**Homo sapiens NBPF26 (NBPF family member NBPF26)**

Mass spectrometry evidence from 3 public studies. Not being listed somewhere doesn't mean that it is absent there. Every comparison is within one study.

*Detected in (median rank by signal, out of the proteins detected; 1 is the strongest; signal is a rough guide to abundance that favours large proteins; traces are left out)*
- iPSC-derived cardiomyocytes: rank 7400 of 11000 (1 study)

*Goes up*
- human HCT116 cells with auxin-inducible degron-tagged UPF1; auxin-induced UPF1 depletion (12 h) vs DMSO: 2.6-fold (n=3)
- human HCT116 cells with auxin-inducible degron-tagged UPF1; auxin-induced UPF1 depletion (15 h) vs DMSO: 2.2-fold (n=5)
- human HCT116 cells with auxin-inducible degron-tagged UPF1; auxin-induced UPF1 depletion (18 h) vs DMSO: 2.8-fold (n=5)
- human HCT116 cells with auxin-inducible degron-tagged UPF1; auxin-induced UPF1 depletion (24 h) vs DMSO: 4-fold (n=4)

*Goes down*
- human A431 epidermoid carcinoma cells; gefitinib (48 h) vs untreated, both with control siRNA: 1.5-fold (n=3)